## Arabidopsis thaliana Urease (URE) [Q9SR52]

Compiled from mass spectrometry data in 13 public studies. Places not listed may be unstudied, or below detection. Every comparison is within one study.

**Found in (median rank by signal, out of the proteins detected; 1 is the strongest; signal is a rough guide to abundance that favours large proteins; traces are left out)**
seed [no. 2600 of 7800 (1 study)]
seedling [no. 2700 of 5800 (3 studies, 2200 to 3100)]
root [no. 3300 of 7100 (4 studies, 1300 to 4500)]
whole plant [no. 4200 of 6500 (3 studies, 2600 to 4500)]

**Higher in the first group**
whole Arabidopsis thaliana plants; var1-1 mutant vs wild type, under cold stress at 12 °C: 3-fold (n=3)
Arabidopsis thaliana Col-0 plants; nitrogen starvation vs control with nitrogen: 3.8-fold (n=4)
Arabidopsis thaliana plants; carbon starvation vs control with carbon, in atg5 knockout: 1.6-fold (n=4)
Arabidopsis thaliana plants; nitrogen starvation vs control with nitrogen, in atg5 knockout: 5.2-fold (n=4)
Arabidopsis thaliana plants; carbon starvation vs control with carbon, in atg7 knockout: 1.5-fold (n=4); this study has 3 more such comparisons

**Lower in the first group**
seeds of Arabidopsis thaliana accession Col-0; imbibed (48 h) vs freshly harvested seeds, polysomal fraction: 3.8-fold (n=3)